hypothetical protein, conserved (Tb927.11.4920) in Trypanosoma brucei

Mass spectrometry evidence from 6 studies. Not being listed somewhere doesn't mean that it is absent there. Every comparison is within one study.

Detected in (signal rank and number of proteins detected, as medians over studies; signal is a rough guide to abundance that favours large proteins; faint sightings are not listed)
bloodstream form  no. 810 of 3900 (1 study)
cultured cells  no. 1100 of 3700 (4 studies, 590 to 1500)

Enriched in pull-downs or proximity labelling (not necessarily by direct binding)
TbVPS23 pull-down vs untagged control pull-down, in anti-GFP pull-downs from cryomilled Trypanosoma brucei cells: 5.6x (n=2)